## Homo sapiens DNAL4, Dynein axonemal light chain 4 [O96015]

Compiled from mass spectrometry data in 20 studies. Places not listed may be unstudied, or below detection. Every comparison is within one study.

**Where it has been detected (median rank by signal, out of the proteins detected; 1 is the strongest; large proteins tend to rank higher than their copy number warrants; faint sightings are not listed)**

* sperm  no. 940 of 5000 (5 studies, 650 to 2200)
* bronchoalveolar lavage fluid  no. 930 of 4600 (1 study)
* air-liquid interface bronchial epithelial cultures (Homo sapiens with Rhinovirus C)  no. 1300 of 1900 (1 study)
* medulloblastoma  no. 3100 of 8200 (1 study)
* medulloblastoma tumor  no. 3100 of 8300 (1 study)
* telencephalic organoids  no. 3800 of 5900 (1 study)
* SH-SY5Y cells  no. 5600 of 9500 (2 studies, 4900 to 6400)

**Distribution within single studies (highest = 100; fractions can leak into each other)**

* HCC1143 cells 100, HCC1419 cells 95, T47D cells 77, MCF7 cells 70, down to SUM149PT cells 41
* MOLT-14 cells 100, A3 cells 95, Jurkat cells 89, CCRF-HSB-2 cells 87, down to CCRF-SB cells 39

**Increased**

* serum starvation (0.01% FBS, 1 day) vs complete medium [proliferative early-passage human IMR90 lung fibroblasts]: 1.7x (n=3)
* hydrogen peroxide (2 h, lysed 24 h later) vs untreated [proliferative early-passage human IMR90 lung fibroblasts]: 2.1x (n=3)
* day 3 vs day 0 of neuronal induction, 3D culture [human ReNcell neural stem cells differentiated into neurons]: 1.4x (n=2)
* day 8 vs day 0 of neuronal induction, 3D culture [human ReNcell neural stem cells differentiated into neurons]: 1.6x (n=2)

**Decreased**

* doxycycline-induced EWSR1-FLI1 knockdown vs untreated [human A673 Ewing sarcoma cells with doxycycline-inducible EWSR1-FLI1 shRNA]: 2.2x (n=3)
* doxycycline-induced EWSR1-ERG knockdown vs untreated [human EW-3 Ewing sarcoma cells with doxycycline-inducible EWSR1-ERG shRNA]: 2.6x (n=3)
* day 60 vs day 5 of maturation, wild type [human iPSC-derived cardiomyocytes]: quantified only in WT day 5 (n=3)
* co-culture with neural progenitor cells vs spheroids alone [human MCF-7 breast cancer cells FACS-sorted from 3D spheroids]: 1.9x (n=4)
* day 59 duct-like organoids vs day 13 pancreatic progenitors [pancreatic cells differentiated in vitro from human embryonic stem cell line HUES8]: 1.3x (n=3)

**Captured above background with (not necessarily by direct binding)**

* PRICKLE3 miniTurboID vs miniTurboID alone [streptavidin pull-downs of biotinylated proteins from human HEK293 T-REx cells expressing miniTurboID-V5]: 7.9x (n=5)